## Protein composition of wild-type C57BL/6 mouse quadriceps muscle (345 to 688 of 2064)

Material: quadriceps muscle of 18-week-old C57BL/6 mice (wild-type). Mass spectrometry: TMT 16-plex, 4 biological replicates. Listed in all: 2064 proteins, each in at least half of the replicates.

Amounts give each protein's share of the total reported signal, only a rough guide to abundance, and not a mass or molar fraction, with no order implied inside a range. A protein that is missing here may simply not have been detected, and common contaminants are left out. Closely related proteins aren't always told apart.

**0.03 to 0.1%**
* Acad9
* Ahsg
* Aifm1
* Ankrd2
* Bcat2
* Ca2
* Cltc
* Cox5a
* Ddb1
* Dysf
* Hmgb1
* Kng1
* Ndufb7
* Ndufs3
* Ndufs4
* Ndufs7
* Phb1
* Phb2
* Phpt1
* Ppp2r1a
* Ppp2r2a
* Prdx6
* Prelp
* Rpl4
* Rps11
* Uggt1
* Uqcrh
* Usp5
* Vapa

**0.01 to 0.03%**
* Aamdc
* Aars1
* Abce1
* Acad12
* Acad8
* Acadsb
* Acot13
* Acsl3
* Actn4
* Adh5
* Ak3
* Akr1b10
* Ank1
* Anxa11
* Anxa5
* Anxa7
* Apeh
* Apoa4
* Apobec2
* Apool
* Arf1/Arf3/Arf2
* Arhgdia
* As3mt
* Asph
* Aspn
* Asrgl1
* Atic
* Atl2
* Atp1b1
* Atp2a2
* Atp5f1e
* Atp5me
* Atp5mg
* Atp5mk
* Bcap31
* Bgn
* Blvra
* Bsg
* Bzw2
* C1qbp
* Cab39
* Cap2
* Capn2
* Capn3
* Carnmt1
* Cat
* Cav1
* Cavin2
* Cavin4
* Cct2
* Cct3
* Cct4
* Cct5
* Cct6a
* Cct7
* Cdv3
* Ces1d
* Cisd1
* Cmbl
* Cndp2
* Col5a1
* Col6a6
* Cops4
* Coq9
* Cox6c
* Cox7a1
* Cpt2
* Cst3
* Ctsd
* Cul5
* Cyb5r1
* Cycs
* Dag1
* Dbi
* Dbt
* Dctn1
* Ddx1
* Ddx19a
* Ddx3x
* Dhdh
* Dhrs7c
* Diaph1
* Dnajb11
* Dpysl2
* Dtna
* Dusp3
* Dync1li1
* Dynll2
* Ech1
* Eef1a1
* Ehbp1l1
* Ehd2
* Eif2s2
* Eif3a
* Eif3j1/Eif3j2
* Eif4a2
* Eif4g1
* Eif5a/Eif5a2
* Elob
* Eml1
* Fech
* Fga
* Fgb
* Fgg
* Fhl3
* Fkbp3
* Ftl1
* Fundc2
* Gars1
* Gart
* Gfm1
* Glrx3
* Glud1
* Gmpr
* Gnas
* Gpx4
* Grpel1
* Gspt1/Gspt2
* Gstm5
* Gsto1
* H1-0
* H2ax/H2ac7/Hist1h2ap/…
* H3-3a/H3-5
* Hars1
* Hdlbp
* Hint1
* Hnrnpk
* Hnrnpu
* Hsd17b10
* Hsp90aa1
* Hspa1a/Hspa1b
* Hspb6
* Hspb7
* Hspb8
* Hspe1
* Hsph1
* Iars1
* Idh1
* Kars1
* Kgd4
* Kif5b
* Klhl31
* Ktn1
* Lap3
* Letm1
* Lta4h
* Macrod1
* Macroh2a1
* Maob
* Map2k1
* Mapk1
* Mapk12
* Mapt
* Mbp
* Mccc2
* Mif
* Mlec
* Mmut
* Msn
* Mtch2
* Mthfd1
* Myh13
* Myo18a
* Myoz2
* Napa
* Nars1
* Ndufa12
* Ndufa13
* Ndufa2
* Ndufa3
* Ndufa6
* Ndufb4
* Ndufb8
* Ndufb9
* Ndufs6
* Ndufv3
* Nefl
* Nefm
* Nqo2
* Nt5c3a
* Oat
* Oplah
* Osbp
* Oxsr1
* Pabpc4
* Pacsin3
* Pafah1b1
* Paics
* Pbxip1
* Pcbp1
* Pcca
* Pccb
* Pcmt1
* Pdia4
* Pdk2
* Pdpr
* Pgd
* Pgp
* Pitpna
* Plaa
* Plpbp
* Pon3
* Ppib
* Ppid
* Ppp1cb
* Ppp1r7
* Ppp2ca/Ppp2cb
* Ppp3ca
* Prep
* Prkaa2
* Prkab2
* Prkacb
* Prkar2a
* Prr33
* Psma1
* Psma4
* Psma7
* Psmb5
* Psmc1
* Psmc2
* Psmc4
* Psmc5
* Psmc6
* Psmd1
* Psmd3
* Psmd6
* Ptpn11
* Pura
* Pzp
* Qdpr
* Rab10
* Rab11b/Rab11a
* Rab2a/Rab2b
* Rab7a
* Rack1
* Ran
* Rars1
* Reep5
* Rhoa/Rhoc
* Rnh1
* Rpl10a
* Rpl11
* Rpl12
* Rpl13
* Rpl15
* Rpl17
* Rpl23a
* Rpl24
* Rpl3l
* Rpl5
* Rpl7
* Rpl7a
* Rplp2
* Rpn2
* Rps15a
* Rps18
* Rps19
* Rps2
* Rps3a
* Rps4x
* Rtcb
* Sar1b
* Sccpdh
* Scrn3
* Selenbp1/Selenbp2
* Serbp1
* Serpina1d
* Serpinh1
* Slc25a20
* Smpx
* Sms
* Smtnl2
* Snta1
* Sorbs2
* Spr
* St13
* Stbd1
* Stim1
* Strap
* Suclg2
* Svil
* Syncrip
* Synpo
* Tagln
* Taldo1
* Tars1
* Tcp1
* Tecr
* Tfam
* Thbs4
* Tigar
* Timm44
* Tln2
* Tmem109
* Tmem38a
* Tnc
* Tnxb
* Tpm4
* Tppp3
* Trap1
* Trip10
* Ttr
* Tuba8
* Txlnb
* Txn
* Txnrd1
* Ube2l3
* Ube2n
* Ube2v2
* Uqcrq
* Usp14
* Vwa8
* Wars1
* Xirp2
* Ybx3